Citron Rho-interacting kinase (CIT), Gallus gallus

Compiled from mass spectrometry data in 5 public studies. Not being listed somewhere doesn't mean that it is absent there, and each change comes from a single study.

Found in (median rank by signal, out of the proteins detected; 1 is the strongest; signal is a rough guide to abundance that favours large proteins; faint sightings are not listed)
brain  #2300 of 6300 (1 study)
midbrain  #2600 of 5800 (1 study)
DT40 cells  #2500 of 4100 (1 study)
bursa of Fabricius (Gallus gallus with Reticuloendotheliosis virus)  #2900 of 5600 (1 study)

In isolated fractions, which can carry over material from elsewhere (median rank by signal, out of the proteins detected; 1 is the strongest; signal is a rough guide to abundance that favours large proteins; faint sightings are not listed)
DT40 cells, chromatin  #1200 of 4200 (1 study)

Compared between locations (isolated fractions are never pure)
migrasomes (collagen) vs cell body, in Gallus gallus embryo cells: 1.6x higher (n=3)
migrasomes (trypsin) vs cell body, in Gallus gallus embryo cells: 1.5x higher (n=2)